== Francisella tularensis FTN_1750 – Acyltransferase ==

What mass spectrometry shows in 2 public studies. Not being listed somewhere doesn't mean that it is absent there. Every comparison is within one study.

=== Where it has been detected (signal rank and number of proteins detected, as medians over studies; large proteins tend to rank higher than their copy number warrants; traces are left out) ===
* cultured cells: no. 650 of 1300 (1 study)

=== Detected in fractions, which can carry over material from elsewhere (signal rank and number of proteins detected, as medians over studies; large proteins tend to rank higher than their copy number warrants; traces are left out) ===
* cultured cells, membranes: no. 310 of 1100 (1 study)

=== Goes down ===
* membrane-enriched fraction of Francisella tularensis subsp. novicida U112 cultures; lpxL null mutant vs wild type, both at 21 °C: 1.7x (n=3)